## Tmco4 (Transmembrane and coiled-coil domain-containing protein 4), Mus musculus

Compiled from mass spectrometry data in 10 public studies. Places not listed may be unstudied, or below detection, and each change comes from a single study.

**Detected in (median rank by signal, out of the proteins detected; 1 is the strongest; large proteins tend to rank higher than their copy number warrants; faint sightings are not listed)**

  intestinal epithelial cells; no. 3500 of 7300 (1 study)
  CD8+ T cells; no. 4100 of 6500 (1 study)

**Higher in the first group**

  B cells purified from lymph nodes of adult C57BL/6 mice; anti-CD40 (40 h) vs naive: 2.7× (n=3)
  B cells purified from lymph nodes of adult C57BL/6 mice; anti-CD40 + IL-4 (40 h) vs naive: 2.4× (n=3)
  B cells purified from lymph nodes of adult C57BL/6 mice; anti-IgM (40 h) vs naive: 2.7× (n=3)
  B cells purified from lymph nodes of adult C57BL/6 mice; anti-IgM + anti-CD40 (40 h) vs naive: 2.7× (n=3); this study has 2 more such comparisons
  mouse Hepa1-6 hepatoma cells; 6-AN/Cys@ZIF-8 (24 h) vs untreated: quantified only in 6-AN/Cys@ZIF-8 (n=4)

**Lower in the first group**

  primary B cells from mouse lymph nodes; activated vs naive: 7.1× (n=3)
  splenic CD23+ B cells from mice, purified and stimulated in vitro; TLR9 ligand added vs none, in wild-type B cells stimulated with anti-IgM and anti-CD40: 1.7× (n=4)
  splenic CD23+ B cells from mice, purified and stimulated in vitro; TLR9 ligand added vs none, in Rock1 knockout B cells stimulated with anti-IgM and anti-CD40: 2× (n=4)
  primary CD4+ T cells from mice transduced with an empty vector; CD3/CD28 activation for 48 h vs non-stimulated, empty vector: 1.8× (n=4)
  CD8 T cells from spleen of mice; Ant2 knockout vs wild type: quantified only in Wild type (n=5)
  EpCAM+ colonic epithelial cells sorted from distal colon of C57BL/6 mice; wild-type C. rodentium-attached cells (6 dpi) vs uninfected: 1.6× (n=3)
  EpCAM+ colonic epithelial cells sorted from distal colon of C57BL/6 mice; CRM12 C. rodentium-attached cells (6 dpi) vs uninfected: 1.8× (n=3)
  liver of mice; CDAHFD vs regular chow: 1.7× (n=6)
  in vitro polarised CD4+ T cells from spleen and lymph nodes of mice; pathogenic Th2 (TSLP + anti-GITR) vs classical Th2 polarisation, in HDAC1 knockout cells: 1.4× (n=4)